Histone H1/H5 (RHTO_02581), Rhodotorula toruloides

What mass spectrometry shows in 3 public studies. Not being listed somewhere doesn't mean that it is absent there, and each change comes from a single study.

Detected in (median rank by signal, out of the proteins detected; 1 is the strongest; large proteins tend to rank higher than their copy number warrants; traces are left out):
- cultured cells — #1000 of 2800 (3 studies, 530 to 1600)

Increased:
- xylose vs glucose as sole carbon source, in Rhodotorula toruloides CBS 14 cells grown in batch bioreactor cultures under nitrogen limitation: 2-fold (n=3)
- 120 h stationary phase vs 48 h exponential phase, in Rhodotorula toruloides cells grown on xylose in batch bioreactors: 3.8-fold (n=3)
- 168 h late stationary phase vs 48 h exponential phase, in Rhodotorula toruloides cells grown on xylose in batch bioreactors: 4.5-fold (n=3)

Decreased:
- adapted strain with 20 mmol/L H2O2 (171 h) vs parental strain without H2O2 (168 h), both in late stationary phase, in Rhodotorula toruloides cells grown on xylose in batch bioreactors: 3.6-fold (n=3)